Proteins in extracellular vesicles from differentiated human PLB-985 cells infected with Aspergillus fumigatus, isolated by centrifugation (rows 1–508 of 1524)

Neutrophil-like PLB-985 cells, differentiated with dimethylformamide, were challenged for 2 hours with conidia of the mould Aspergillus fumigatus. Before the challenge the conidia were coated (opsonized) with normal human serum. Vesicles released into the supernatant were then pelleted by differential centrifugation. Vesicles produced in response to this fungus are thought to help neutrophils inhibit fungal growth.

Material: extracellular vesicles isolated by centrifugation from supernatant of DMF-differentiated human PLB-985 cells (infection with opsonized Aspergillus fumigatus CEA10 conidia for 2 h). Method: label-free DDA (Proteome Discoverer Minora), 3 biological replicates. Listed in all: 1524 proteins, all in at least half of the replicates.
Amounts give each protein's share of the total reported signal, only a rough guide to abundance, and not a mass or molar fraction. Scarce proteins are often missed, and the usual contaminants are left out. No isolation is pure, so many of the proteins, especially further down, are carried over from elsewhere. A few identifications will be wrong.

MPO: 6%, usual location: lysosome
S100A8: 5.2%, usual location: secreted and cytoplasm
MSN: 4.3%, usual location: cell membrane and cytoplasm
S100A9: 4.1%, usual location: secreted and cytoplasm
H4C1: 3.1%, usual location: nucleus and chromosome
LCP1: 1.8%, usual location: cytoplasm and cytoskeleton
MYH9: 1.8%, usual location: cytoplasm and cytoskeleton
GAPDH: 1.4%, usual location: cytoplasm and cytosol
ANXA6: 1.4%, usual location: cytoplasm and melanosome
HSPA8: 1.4%, usual location: cytoplasm and melanosome
ALDOA: 1.3%, usual location: cytoplasm and myofibril
ANXA1: 1.2%, usual location: nucleus and cytoplasm
PLCG2: 1.2%, usual location: membrane raft
ENO1: 1.1%, usual location: cytoplasm and cell membrane
P4HB: 1.1%, usual location: endoplasmic reticulum and melanosome
ARHGDIB: 0.99%, usual location: cytoplasm and cytosol
CAT: 0.98%, usual location: peroxisome
ITGB2: 0.96%
TKT: 0.86%
ANXA5: 0.82%
CLIC1: 0.81%, usual location: nucleus and cytoplasm
CFL1: 0.71%, usual location: nucleus and cytoplasm
LDHB: 0.67%
HSPD1: 0.67%
HSPA5: 0.65%, usual location: endoplasmic reticulum and melanosome
RPS27A: 0.61%
EEF1A1: 0.61%, usual location: cytoplasm and nucleus
ANPEP: 0.59%, usual location: cell membrane
PGK1: 0.59%, usual location: cytoplasm and cytosol
ATP1A1: 0.55%, usual location: cell membrane and basolateral cell membrane
H2BC12L: 0.54%, usual location: nucleus and chromosome
CAB39: 0.53%, usual location: cytoplasm
CALR: 0.51%, usual location: endoplasmic reticulum and cytoplasm
LDHA: 0.5%, usual location: cytoplasm
PTPRC: 0.5%, usual location: cell membrane and membrane raft
IQGAP1: 0.46%, usual location: cell membrane and nucleus
CORO1A: 0.45%, usual location: cytoplasm and cytoskeleton
GNAI2: 0.43%, usual location: cytoplasm and cytoskeleton
HP1BP3: 0.43%, usual location: nucleus and chromosome
ANXA11: 0.43%, usual location: cytoplasm and melanosome
ACTN4: 0.41%, usual location: nucleus and cytoplasm
PDCD6IP: 0.39%, usual location: cytoplasm and cytosol
HSP90B1: 0.39%, usual location: endoplasmic reticulum and sarcoplasmic reticulum lumen
GNAQ: 0.38%, usual location: cell membrane and Golgi
PGD: 0.36%, usual location: cytoplasm
PPIA: 0.36%, usual location: cytoplasm and secreted
CES1: 0.36%, usual location: endoplasmic reticulum and cytoplasm
HSP90AA1: 0.36%, usual location: nucleus and cytoplasm
TPI1: 0.35%, usual location: cytoplasm
MYO1G: 0.34%, usual location: cell membrane and cell projection
H2BC21: 0.32%, usual location: nucleus and chromosome
SHMT2: 0.32%, usual location: mitochondrion and cytoplasm
PDIA3: 0.31%, usual location: endoplasmic reticulum and melanosome
PYGL: 0.31%, usual location: cytoplasm and cytosol
EHD1: 0.31%, usual location: recycling endosome membrane and early endosome membrane
GSN: 0.3%, usual location: cytoplasm and cytoskeleton
HSP90AB1: 0.3%, usual location: cytoplasm and melanosome
ICAM3: 0.3%, usual location: membrane
RHOG: 0.29%, usual location: cell membrane
RAC2: 0.29%, usual location: cytoplasm
CCT8: 0.28%, usual location: cytoplasm and cytoskeleton
Gamma-glutamylcyclotransferase: 0.28%
EZR: 0.28%, usual location: apical cell membrane and cell projection
RP2: 0.28%, usual location: cell membrane and cell projection
TLN1: 0.27%, usual location: cell projection and ruffle membrane
PTPN6: 0.27%, usual location: cytoplasm and nucleus
SPN: 0.27%, usual location: membrane and cell projection
CCT6A: 0.27%, usual location: cytoplasm
PFN1: 0.25%, usual location: cytoplasm and cytoskeleton
SERPINB6: 0.24%, usual location: cytoplasm
NHERF1: 0.24%, usual location: cytoplasm and apical cell membrane
CTSD: 0.24%
ACTR3: 0.24%, usual location: cytoplasm and cytoskeleton
CD53: 0.23%, usual location: cell membrane and cell junction
SLC16A3: 0.22%, usual location: cell membrane and basolateral cell membrane
CCT2: 0.22%, usual location: cytoplasm
BSG: 0.22%, usual location: melanosome and cell membrane
GANAB: 0.21%, usual location: endoplasmic reticulum and Golgi
H3-2: 0.21%
HNRNPM: 0.21%
PGAM1: 0.21%
S100A4: 0.21%, usual location: secreted and nucleus
YWHAZ: 0.2%, usual location: cytoplasm and melanosome
CORO1C: 0.2%, usual location: cell membrane and cell projection
G6PD: 0.2%, usual location: cytoplasm and cytosol
ITGAL: 0.2%, usual location: cell membrane
ACTR2: 0.19%, usual location: cytoplasm and cytoskeleton
TUBB: 0.19%
ADGRE5: 0.19%, usual location: cell membrane and secreted
TALDO1: 0.19%, usual location: nucleus and cytoplasm
CCT7: 0.19%, usual location: cytoplasm
CYRIB: 0.19%, usual location: membrane and mitochondrion
FASN: 0.19%, usual location: cytoplasm and melanosome
FLNA: 0.18%, usual location: cytoplasm and cell cortex
SERPINB1: 0.18%, usual location: secreted and cytoplasm
TCP1: 0.18%, usual location: cytoplasm and cytosol
RPS4X: 0.18%, usual location: cytoplasm and nucleus
ANXA4: 0.18%, usual location: zymogen granule membrane
ITGAM: 0.18%, usual location: cell membrane and membrane raft
TAGLN2: 0.17%
CCT3: 0.17%, usual location: cytoplasm
ARPC2: 0.17%, usual location: cytoplasm and cytoskeleton
VCP: 0.17%, usual location: cytoplasm and cytosol
RPL6: 0.17%, usual location: cytoplasm and cytosol
GPI: 0.17%, usual location: cytoplasm and secreted
WDR1: 0.16%, usual location: cytoplasm and cytoskeleton
COTL1: 0.16%, usual location: cytoplasm and cytoskeleton
EEF2: 0.16%, usual location: cytoplasm and nucleus
FTL: 0.16%, usual location: cytoplasmic vesicle and autophagosome
PRDX1: 0.16%, usual location: cytoplasm and melanosome
ARPC3: 0.16%, usual location: cytoplasm and cytoskeleton
TPP2: 0.15%, usual location: cytoplasm and nucleus
ITGB1: 0.15%
STOM: 0.15%, usual location: cell membrane and cytoplasm
ACLY: 0.15%, usual location: cytoplasm and cytosol
CAPZB: 0.14%, usual location: cytoplasm and cytoskeleton
RHOA: 0.14%, usual location: cell membrane and cytoplasm
CCT5: 0.14%, usual location: cytoplasm and cytoskeleton
ARPC1B: 0.14%, usual location: cytoplasm and cytoskeleton
GNB1: 0.14%
MACROH2A1: 0.14%, usual location: nucleus and chromosome
LAMP1: 0.14%, usual location: lysosome and endosome membrane
PPIB: 0.14%, usual location: virion and endoplasmic reticulum
UGP2: 0.14%
PDCD6: 0.14%, usual location: endoplasmic reticulum and cytoplasmic vesicle
MYL12B: 0.13%
RPS16: 0.13%
GSTP1: 0.13%, usual location: cytoplasm and mitochondrion
HSPA9: 0.13%
CD47: 0.13%, usual location: cell membrane
FERMT3: 0.13%, usual location: cell projection and podosome
MDH1: 0.13%, usual location: cytoplasm and cytosol
EPRS1: 0.13%, usual location: cytoplasm and cytosol
CLTC: 0.13%
H2AZ2: 0.12%, usual location: nucleus and chromosome
AHCY: 0.12%, usual location: cytoplasm and melanosome
ARPC4: 0.12%, usual location: cytoplasm and cytoskeleton
MDH2: 0.12%, usual location: mitochondrion
CANX: 0.12%, usual location: endoplasmic reticulum and mitochondrion
AK2: 0.12%, usual location: mitochondrion
HSPE1: 0.12%, usual location: mitochondrion
RPS9: 0.12%, usual location: cytoplasm and nucleus
GNG5: 0.12%, usual location: cell membrane
CCT4: 0.12%, usual location: cytoplasm and melanosome
ADAM10: 0.12%, usual location: cell membrane and Golgi
FCAR: 0.11%
PSMA1: 0.11%, usual location: cytoplasm and nucleus
EPB41L3: 0.11%, usual location: cytoplasm and cytoskeleton
ATP5F1B: 0.11%, usual location: mitochondrion
RPS3: 0.11%, usual location: cytoplasm and nucleus
GNAS: 0.11%, usual location: cell membrane and apical cell membrane
RAN: 0.11%
RPL7: 0.11%, usual location: cytoplasm
YWHAE: 0.11%, usual location: nucleus and cytoplasm
STK10: 0.1%, usual location: cell membrane
RPS2: 0.1%, usual location: cytoplasm and nucleus
RPL7A: 0.1%, usual location: cytoplasm
TPM3: 0.1%, usual location: cytoplasm and cytoskeleton
CDC42: 0.1%, usual location: cell membrane and cytoplasm
EEF1G: 0.1%
ATP1B3: 0.099%, usual location: apical cell membrane and basolateral cell membrane
PNP: 0.099%, usual location: cytoplasm
PSMA7: 0.098%, usual location: cytoplasm and nucleus
CYBA: 0.098%, usual location: cell membrane
RPL8: 0.097%, usual location: cytoplasm
ATP5F1A: 0.097%, usual location: mitochondrion and cell membrane
LMNA: 0.096%, usual location: nucleus and nucleoplasm
MYL6: 0.095%
NCKAP1L: 0.093%, usual location: cell membrane and cytoplasm
YWHAG: 0.093%, usual location: cytoplasm and cytosol
RPL10A: 0.093%, usual location: cytoplasm
RPL4: 0.092%, usual location: cytoplasm
SLC3A2: 0.091%
MYH4: 0.091%, usual location: cytoplasm and myofibril
NPM1: 0.089%
PRC1: 0.088%, usual location: nucleus and cytoplasm
CYBB: 0.088%, usual location: cell membrane
RPS3A: 0.087%, usual location: cytoplasm and nucleus
GLIPR2: 0.086%, usual location: Golgi
RPS8: 0.086%, usual location: cytoplasm and membrane
NAMPT: 0.085%, usual location: nucleus and cytoplasm
APEH: 0.085%, usual location: cytoplasm
CAPZA1: 0.085%, usual location: cytoplasm and cytoskeleton
VCL: 0.085%, usual location: cell membrane and cell junction
ACTN1: 0.082%, usual location: cytoplasm and cytoskeleton
PSMB1: 0.082%, usual location: cytoplasm and nucleus
CD101: 0.08%, usual location: membrane
RPLP0: 0.079%, usual location: nucleus and cytoplasm
GGT1: 0.079%, usual location: cell membrane
TUBB4B: 0.079%, usual location: cytoplasm and cytoskeleton
YWHAB: 0.078%, usual location: cytoplasm and melanosome
ARF3: 0.078%, usual location: Golgi and cytoplasm
PSMA5: 0.078%, usual location: cytoplasm and nucleus
FDPS: 0.078%, usual location: cytoplasm
UBA1: 0.078%, usual location: cytoplasm and mitochondrion
ALDOC: 0.078%
HNRNPU: 0.078%, usual location: nucleus and chromosome
RAB10: 0.077%, usual location: cytoplasmic vesicle membrane and Golgi
MYO1F: 0.076%
GNA13: 0.076%, usual location: cell membrane and melanosome
OLA1: 0.075%, usual location: cytoplasm and nucleus
RDX: 0.075%
PDIA4: 0.074%, usual location: endoplasmic reticulum and melanosome
RAB7A: 0.074%, usual location: cytoplasmic vesicle and phagosome membrane
H2AC21: 0.073%, usual location: nucleus and chromosome
PSMA4: 0.072%, usual location: cytoplasm and nucleus
RAB11B: 0.072%, usual location: recycling endosome membrane and cytoplasmic vesicle
GSTO1: 0.071%, usual location: cytoplasm and cytosol
PARK7: 0.071%, usual location: cell membrane and cytoplasm
PSMB8: 0.07%, usual location: cytoplasm and nucleus
RPS25: 0.07%, usual location: cytoplasm
PDIA6: 0.068%, usual location: endoplasmic reticulum and cell membrane
PACSIN2: 0.068%, usual location: cytoplasm and cytoskeleton
RPL18: 0.068%
YWHAH: 0.067%
DARS1: 0.067%, usual location: cytoplasm and cytosol
DNAJA2: 0.066%, usual location: membrane
S100A11: 0.066%, usual location: cytoplasm and nucleus
HNRNPA2B1: 0.066%
CKM: 0.065%, usual location: cytoplasm
PAICS: 0.064%
RPL13A: 0.063%, usual location: cytoplasm
RPL15: 0.063%, usual location: cytoplasm
RACGAP1: 0.062%, usual location: nucleus and cytoplasm
RAB27A: 0.062%, usual location: membrane and melanosome
ANXA7: 0.062%
VAMP8: 0.061%, usual location: lysosome and early endosome membrane
PEBP1: 0.061%, usual location: cytoplasm
MNDA: 0.061%, usual location: nucleus and cytoplasm
RPS11: 0.06%, usual location: cytoplasm and nucleus
LYZ: 0.06%, usual location: secreted
NCL: 0.06%, usual location: nucleus and nucleolus
RPS18: 0.059%, usual location: cytoplasm
PSMA6: 0.059%, usual location: cytoplasm and nucleus
ACTB: 0.059%
BLMH: 0.059%, usual location: cytoplasm and cytoplasmic granule
DIP2B: 0.057%, usual location: cell projection and dendrite
CTSG: 0.057%, usual location: cell membrane and cytoplasmic granule
ATP2B4: 0.056%, usual location: cell membrane and cell projection
GNAI3: 0.056%, usual location: cytoplasm and cell membrane
RPN1: 0.056%, usual location: endoplasmic reticulum and melanosome
GRK6: 0.056%, usual location: membrane
ACSL4: 0.055%, usual location: mitochondrion and peroxisome
ARHGDIA: 0.055%, usual location: cytoplasm
SET: 0.055%, usual location: cytoplasm and cytosol
DSTN: 0.054%
ESD: 0.054%
RPL35A: 0.054%, usual location: cytoplasm
MAN2B1: 0.054%, usual location: lysosome
PSMA3: 0.053%, usual location: cytoplasm and nucleus
NSF: 0.053%, usual location: cytoplasm
PSMB4: 0.053%, usual location: cytoplasm and nucleus
TARS1: 0.053%, usual location: cytoplasm
PRDX6: 0.053%, usual location: cytoplasm and lysosome
ITGA6: 0.052%, usual location: cell membrane
ATP6V1A: 0.052%, usual location: cytoplasm and cytosol
GYS1: 0.052%
RPL27: 0.052%, usual location: cytoplasm and cytosol
CD59: 0.052%
CTSZ: 0.052%, usual location: lysosome
DIAPH1: 0.052%, usual location: cell membrane and cell projection
IMPDH2: 0.05%
PTPRJ: 0.05%, usual location: cell membrane and cell projection
FCER1G: 0.05%, usual location: cell membrane
MYH13: 0.05%, usual location: cytoplasm and myofibril
CIT: 0.049%, usual location: cytoplasm
SLC1A5: 0.049%, usual location: cell membrane and melanosome
KPNB1: 0.049%, usual location: cytoplasm and nucleus
RPL3: 0.049%, usual location: nucleus and nucleolus
C4BPA: 0.048%, usual location: secreted
HSPA4: 0.048%, usual location: cytoplasm
HVCN1: 0.048%, usual location: cell membrane and apical cell membrane
GRB2: 0.048%, usual location: nucleus and cytoplasm
NCF4: 0.048%, usual location: cytoplasm and cytosol
DSP: 0.048%, usual location: cell junction and desmosome
YWHAQ: 0.048%, usual location: cytoplasm
HNRNPA1: 0.048%
PA2G4: 0.048%, usual location: cytoplasm and nucleus
C5AR1: 0.048%, usual location: cell membrane and cytoplasmic vesicle
F11R: 0.048%, usual location: cell junction and tight junction
SMPDL3B: 0.047%, usual location: secreted and cell membrane
CD82: 0.047%, usual location: cell membrane and cytoplasmic vesicle
RPL13: 0.046%, usual location: cytoplasm
IST1: 0.046%, usual location: cytoplasmic vesicle and cytoplasm
NME1-NME2: 0.046%
CAPG: 0.046%, usual location: nucleus and cytoplasm
ITGA5: 0.046%, usual location: cell membrane and cell junction
CNP: 0.046%, usual location: membrane and melanosome
ATIC: 0.045%, usual location: cytoplasm and cytosol
AP2M1: 0.045%, usual location: cell membrane and membrane
SLC2A3: 0.045%, usual location: cell membrane and perikaryon
TOP1: 0.045%, usual location: nucleus and nucleolus
STIP1: 0.045%, usual location: cytoplasm and nucleus
GLUD1: 0.044%, usual location: mitochondrion and endoplasmic reticulum
H1-2: 0.043%, usual location: nucleus and chromosome
GNPDA1: 0.043%, usual location: cytoplasm
CHI3L1: 0.042%, usual location: secreted and extracellular space
SLC16A1: 0.042%, usual location: cell membrane and basolateral cell membrane
FTH1: 0.042%, usual location: cytoplasm and lysosome
RPL10: 0.042%, usual location: cytoplasm
HLA-A: 0.042%, usual location: cell membrane and endoplasmic reticulum
IARS1: 0.042%
RAP1A: 0.041%, usual location: cell membrane and cytoplasm
HNRNPC: 0.041%
NCF1: 0.041%, usual location: cytoplasm and cytosol
ECH1: 0.041%, usual location: mitochondrion and peroxisome
ERP29: 0.041%, usual location: endoplasmic reticulum and melanosome
RPS13: 0.041%, usual location: cytoplasm and nucleus
RAC1: 0.041%, usual location: cell membrane and melanosome
RACK1: 0.04%, usual location: cell membrane and cytoplasm
LAP3: 0.04%, usual location: cytoplasm
ARPC5: 0.04%, usual location: cytoplasm and cytoskeleton
RALB: 0.039%, usual location: cell membrane and midbody
PECAM1: 0.039%, usual location: cell membrane and membrane raft
RPL12: 0.039%, usual location: cytoplasm
HNRNPK: 0.039%, usual location: cytoplasm and nucleus
DNM2: 0.039%, usual location: cytoplasm and cytoskeleton
PSMB6: 0.038%, usual location: cytoplasm and nucleus
DHX9: 0.038%, usual location: nucleus and nucleoplasm
SRI: 0.038%, usual location: cytoplasm and sarcoplasmic reticulum membrane
FKBP1A: 0.038%, usual location: cytoplasm and cytosol
PKN1: 0.038%, usual location: cytoplasm and nucleus
CD33: 0.038%, usual location: cell membrane and peroxisome
DYNC1H1: 0.038%, usual location: cytoplasm and cytoskeleton
LTA4H: 0.038%, usual location: cytoplasm
RPL27A: 0.037%
OSTF1: 0.037%, usual location: cytoplasm
RPS20: 0.037%, usual location: cytoplasm
RPL18A: 0.037%
CD63: 0.037%
FMNL1: 0.037%, usual location: cytoplasm and cell membrane
KOW: 0.036%
BST1: 0.036%, usual location: cell membrane
ATP6V1B2: 0.036%, usual location: apical cell membrane and melanosome
NPEPPS: 0.036%
HADH: 0.036%, usual location: mitochondrion
PRDX5: 0.036%, usual location: mitochondrion and cytoplasm
XRCC6: 0.036%, usual location: nucleus and chromosome
CYCS: 0.036%
VPS35: 0.036%, usual location: cytoplasm and membrane
ABI1: 0.036%, usual location: cytoplasm and nucleus
RPSA: 0.036%, usual location: cell membrane and cytoplasm
TXN: 0.036%, usual location: nucleus and cytoplasm
HYOU1: 0.035%, usual location: endoplasmic reticulum
KCNAB2: 0.035%, usual location: cytoplasm and membrane
LMAN2: 0.035%, usual location: endoplasmic reticulum and Golgi
GNG2: 0.034%, usual location: cell membrane
IGF2R: 0.034%, usual location: Golgi and endosome membrane
RPL32: 0.034%
M6PR: 0.034%, usual location: lysosome
HEXB: 0.034%, usual location: lysosome and cytoplasmic vesicle
AFUA_1G12170 from Aspergillus fumigatus: 0.034%
RPS14: 0.034%
IQGAP2: 0.033%
RSL1D1: 0.033%, usual location: nucleus and nucleolus
RASA3: 0.033%, usual location: cell membrane
PRDX3: 0.033%, usual location: mitochondrion and cytoplasm
B2M: 0.033%, usual location: secreted and cell surface
PLXNB2: 0.033%, usual location: cell membrane
C1QB: 0.033%, usual location: secreted and cell surface
CR1: 0.033%
DPP7: 0.033%, usual location: lysosome and cytoplasmic vesicle
CYFIP2: 0.033%
TAOK3: 0.033%, usual location: cytoplasm and cell membrane
FABP5: 0.033%, usual location: cytoplasm and nucleus
LSP1: 0.032%, usual location: cell membrane
ATP2A3: 0.032%, usual location: nucleus and endoplasmic reticulum
PDXK: 0.032%, usual location: cytoplasm and cytosol
PGM2: 0.032%, usual location: cytoplasm and cytosol
RPL14: 0.032%, usual location: cytoplasm
GOT1: 0.032%, usual location: cytoplasm
TMEM30A: 0.032%, usual location: membrane and cell membrane
RPS5: 0.032%
PSMB7: 0.032%, usual location: cytoplasm and nucleus
ACAT2: 0.031%, usual location: cytoplasm and cytosol
GSR: 0.031%, usual location: mitochondrion and cytoplasm
TSN: 0.031%, usual location: cytoplasm and nucleus
DPYSL2: 0.031%, usual location: cytoplasm and cytosol
PKM: 0.031%, usual location: cytoplasm and nucleus
RAP1B: 0.031%, usual location: cell membrane and cytoplasm
VASP: 0.031%, usual location: cytoplasm and cytoskeleton
STX4: 0.031%, usual location: cell membrane and cell projection
SYK: 0.031%, usual location: cell membrane and cytoplasm
LMNB1: 0.031%, usual location: nucleus
CNDP2: 0.031%, usual location: cytoplasm
TFRC: 0.031%, usual location: cell membrane and melanosome
ARF6: 0.031%, usual location: cytoplasm and cytosol
CD48: 0.031%, usual location: cell membrane and membrane raft
LAMP2: 0.03%, usual location: lysosome and endosome membrane
RGS19: 0.03%, usual location: membrane
SSB: 0.03%, usual location: nucleus
STXBP3: 0.03%, usual location: cytoplasm and cytosol
RPS23: 0.03%, usual location: cytoplasm and cytosol
CAND1: 0.029%, usual location: cytoplasm and nucleus
MTHFD1: 0.029%, usual location: cytoplasm
INPP5D: 0.029%, usual location: cytoplasm and cell membrane
SYNGR2: 0.029%, usual location: cytoplasmic vesicle membrane and cytoplasmic vesicle
PLP2: 0.029%, usual location: membrane
SRGN: 0.029%, usual location: cytoplasmic granule and cytolytic granule
RPS7: 0.029%, usual location: cytoplasm and cytoskeleton
APCS: 0.028%, usual location: secreted
HADHB: 0.028%, usual location: mitochondrion and endoplasmic reticulum
ITGA4: 0.028%, usual location: membrane
WASF2: 0.028%, usual location: cytoplasm and cytoskeleton
CLIC4: 0.028%, usual location: cytoplasm and cytoskeleton
NME1: 0.028%, usual location: cytoplasm and nucleus
GDI2: 0.028%, usual location: cytoplasm and membrane
XRCC5: 0.028%, usual location: nucleus and nucleolus
UBE2N: 0.028%, usual location: nucleus and cytoplasm
PSMB2: 0.028%, usual location: cytoplasm and nucleus
PABPC1: 0.028%
RPL17: 0.027%
RPS19: 0.027%, usual location: cytoplasm and nucleus
GNB2: 0.027%, usual location: cytoplasm and perinuclear region
NIBAN1: 0.027%, usual location: cytoplasm and membrane
HEXA: 0.027%, usual location: lysosome
LYN: 0.027%, usual location: cell membrane and nucleus
rodA from Aspergillus fumigatus: 0.027%, usual location: secreted and spore wall
PPP2R1A: 0.027%, usual location: cytoplasm and nucleus
PHGDH: 0.027%
FCGR2A: 0.026%, usual location: cell membrane
WARS1: 0.026%, usual location: cytoplasm
ALOX5AP: 0.026%
GOT2: 0.026%, usual location: mitochondrion and cell membrane
HLA-B: 0.026%, usual location: cell membrane and endoplasmic reticulum
RTN3: 0.026%, usual location: endoplasmic reticulum and Golgi
GCA: 0.026%, usual location: cytoplasm and cytoplasmic granule membrane
COPA: 0.026%, usual location: cytoplasm and Golgi
UGGT1: 0.026%, usual location: endoplasmic reticulum
VDAC1: 0.026%, usual location: mitochondrion and cell membrane
LARS1: 0.026%
STK26: 0.026%
PRDX4: 0.025%, usual location: cytoplasm and endoplasmic reticulum
FH: 0.025%, usual location: mitochondrion and cytoplasm
GGH: 0.025%, usual location: secreted and extracellular space
SPTAN1: 0.025%, usual location: cytoplasm and cytoskeleton
SELPLG: 0.025%, usual location: membrane
ACTG1: 0.025%, usual location: cytoplasm and cytoskeleton
C1QC: 0.025%, usual location: secreted and cell surface
ERLIN1: 0.025%, usual location: endoplasmic reticulum
FKBP4: 0.025%, usual location: cytoplasm and cytosol
ILF3: 0.025%, usual location: nucleus and nucleolus
RARS1: 0.025%, usual location: cytoplasm and cytosol
TUFM: 0.025%, usual location: mitochondrion
ARHGEF2: 0.025%
RNPEP: 0.024%
HK3: 0.024%
SNX5: 0.024%, usual location: endosome and early endosome
SEPTIN2: 0.024%, usual location: cytoplasm and cytoskeleton
RAB35: 0.024%
RPL19: 0.024%
CTSC: 0.024%, usual location: lysosome
IDH1: 0.024%, usual location: cytoplasm and cytosol
ARL8B: 0.024%, usual location: late endosome membrane and lysosome
GLO1: 0.024%
H1-4: 0.024%, usual location: nucleus and chromosome
AZU1: 0.024%, usual location: cytoplasmic granule membrane
S100A6: 0.024%, usual location: nucleus and cytoplasm
SORD: 0.024%, usual location: mitochondrion and cell projection
APMAP: 0.024%, usual location: membrane
PRKCSH: 0.024%
LMAN1: 0.024%, usual location: endoplasmic reticulum and Golgi
EFHD2: 0.024%, usual location: membrane raft
NCF2: 0.023%, usual location: cytoplasm
HSPA1B: 0.023%
PFKL: 0.023%, usual location: cytoplasm
TSG101: 0.023%
PRTN3: 0.023%
NONO: 0.023%
LNPEP: 0.023%, usual location: cell membrane and secreted
ADSL: 0.023%
RPL5: 0.022%
AARS1: 0.022%
MIF: 0.022%, usual location: secreted and cytoplasm
GLB1: 0.022%, usual location: lysosome and cytoplasm
ITGAX: 0.022%, usual location: membrane
HMGB1: 0.022%
PSMA2: 0.022%, usual location: cytoplasm and nucleus
RAP2C: 0.022%, usual location: cytoplasm and recycling endosome membrane
SUB1: 0.022%, usual location: nucleus
DPP3: 0.022%
PHB2: 0.022%, usual location: mitochondrion and cytoplasm
ANP32A: 0.022%, usual location: nucleus and cytoplasm
HNRNPL: 0.022%, usual location: nucleus and nucleoplasm
ATP6V0D1: 0.022%
RPL28: 0.022%
TMC8: 0.022%, usual location: endoplasmic reticulum and Golgi
RPL11: 0.021%, usual location: nucleus and nucleolus
CPNE1: 0.021%
AP1M1: 0.021%, usual location: Golgi and cytoplasmic vesicle
PHB1: 0.021%, usual location: mitochondrion and nucleus
ATP6V1E1: 0.021%, usual location: apical cell membrane and cytoplasmic vesicle
RPL31: 0.021%
PSMD2: 0.021%
GARS1: 0.021%
HADHA: 0.02%
RPS6: 0.02%, usual location: cytoplasm and nucleus
HINT1: 0.02%
DDX17: 0.02%
C4B: 0.02%
SNAP23: 0.02%, usual location: cell membrane and synapse
RPL23A: 0.02%
EEF1D: 0.02%, usual location: nucleus
PPIH: 0.02%, usual location: nucleus and cytoplasm
RUVBL1: 0.02%, usual location: nucleus and nucleoplasm
RAB14: 0.02%, usual location: recycling endosome and early endosome membrane
TNPO1: 0.02%, usual location: cytoplasm and nucleus
ROCK1: 0.02%, usual location: cytoplasm and cytoskeleton

Myeloperoxidase, the antimicrobial calprotectin subunit S100-A8, moesin and the second calprotectin subunit S100-A9 are the most abundant proteins, followed by histone H4 and cytoskeletal proteins. Because the conidia were opsonized with human serum, some serum proteins may have been carried over and need not come from the cells.